Rattus norvegicus JmjC domain-containing protein 8 (Jmjd8)

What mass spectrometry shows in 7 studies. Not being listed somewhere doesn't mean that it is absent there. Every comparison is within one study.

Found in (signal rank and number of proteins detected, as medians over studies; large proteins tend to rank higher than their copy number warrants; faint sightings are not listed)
  spermatocytes; #1800 of 4300 (1 study)
  spermatids; #1800 of 4200 (1 study)
  testis; #2100 of 4200 (2 studies, 1600 to 2600)
  kidney tubules; #3100 of 5900 (1 study)
  glomerulus; #3800 of 6200 (1 study)
  neurointermediate lobe of pituitary; #5200 of 7800 (1 study)
  INS-1E cells; #6800 of 10000 (1 study)

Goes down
  rat INS-1E insulinoma cells; thapsigargin 200 nM (16 h) vs untreated: 2.4-fold (n=2)
  rat INS-1E insulinoma cells; thapsigargin 200 nM (24 h) vs untreated: 2.6-fold (n=2)

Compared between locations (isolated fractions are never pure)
  Rattus norvegicus; testis vs kidney: 3.7-fold higher (n=4)